**Candida albicans SEC61 – Protein transport protein SEC61 subunit alpha [Q9P8E3]**

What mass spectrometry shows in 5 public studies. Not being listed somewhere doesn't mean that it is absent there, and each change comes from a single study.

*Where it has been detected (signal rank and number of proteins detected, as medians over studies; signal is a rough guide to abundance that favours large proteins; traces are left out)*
bone marrow-derived macrophages (Mus musculus with Candida albicans) [no. 1600 of 9300 (1 study)]
cultured cells [no. 1100 of 3600 (3 studies, 620 to 1100)]

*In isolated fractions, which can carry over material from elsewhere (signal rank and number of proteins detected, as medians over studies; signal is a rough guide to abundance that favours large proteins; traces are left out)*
cultured cells, mitochondria [no. 380 of 2000 (1 study)]